Floc fraction of Daphnia infochemical-treated Scenedesmus subspicatus versus ASTM water controls at 20 h

Water conditioned by feeding Daphnia magna makes the green microalga Scenedesmus subspicatus aggregate into flocs, clusters of mostly single cells held in a sticky extracellular matrix. The floc fraction that settled from treated cultures is compared with whole cultures given plain ASTM water, the Daphnia culture medium. Samples were taken 20 h after addition. Proteins were identified through homologs in related green algae and cyanobacteria.

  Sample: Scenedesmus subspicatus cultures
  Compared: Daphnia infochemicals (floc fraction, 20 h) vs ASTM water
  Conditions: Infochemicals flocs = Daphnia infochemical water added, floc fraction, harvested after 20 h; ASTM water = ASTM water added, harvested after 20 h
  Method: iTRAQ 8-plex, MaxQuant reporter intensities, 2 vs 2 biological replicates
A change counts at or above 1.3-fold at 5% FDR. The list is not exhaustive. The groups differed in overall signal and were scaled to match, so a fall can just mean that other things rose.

Of 105 proteins compared, 8 were higher and 4 lower in “Infochemicals flocs” than in “ASTM water”.

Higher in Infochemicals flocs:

| symbol | protein name | matched species | factor | same direction in |
| --- | --- | --- | --- | --- |
| psaC | Photosystem I iron-sulfur center | Chlamydomonas reinhardtii | 2.4-fold | 2/2 |
| psbB | Photosystem II CP47 reaction center protein | Tetradesmus obliquus | 1.7-fold | 2/2 |
| CHLNCDRAFT_36797 | diaminopimelate epimerase | Chlorella variabilis | 1.6-fold | 2/2 |
| petB | Cytochrome b6 | Chlamydomonas reinhardtii | 1.5-fold | 2/2 |
| rps12 | 40S ribosomal protein S12 | Volvox carteri | 1.5-fold | 2/2 |
| psbF | Cytochrome b559 subunit beta | Tetradesmus obliquus | 1.4-fold | 2/2 |
| MICPUCDRAFT_47473 | Ribulose-phosphate 3-epimerase | Micromonas pusilla | 1.3-fold | 2/2 |
| CHLNCDRAFT_30705 | Tr-type G domain-containing protein | Chlorella variabilis | 1.3-fold | 2/2 |

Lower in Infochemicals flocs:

| gene | name | matched species | factor | same direction in |
| --- | --- | --- | --- | --- |
| ALDCHL | Fructose-bisphosphate aldolase 1, chloroplastic | Chlamydomonas reinhardtii | 1.6-fold | 2/2 |
| CHLRE_01g006950v5 | Fructose-bisphosphate aldolase | Chlamydomonas reinhardtii | 1.5-fold | 2/2 |
| rbcL | Ribulose bisphosphate carboxylase large chain | Coccomyxa subellipsoidea | 1.4-fold | 2/2 |
| CHLRE_12g516200v5 | Elongation factor Tu, chloroplastic | Chlamydomonas reinhardtii | 1.3-fold | 2/2 |

Several photosynthetic electron transport proteins rose: the photosystem I subunit psaC, photosystem II CP47, cytochrome b559 and cytochrome b6. The Calvin cycle aldolases and the Rubisco large subunit fell. The floc cells were physically separated from the rest of the culture and are mostly single cells, so some differences may reflect which cells settle rather than induction alone.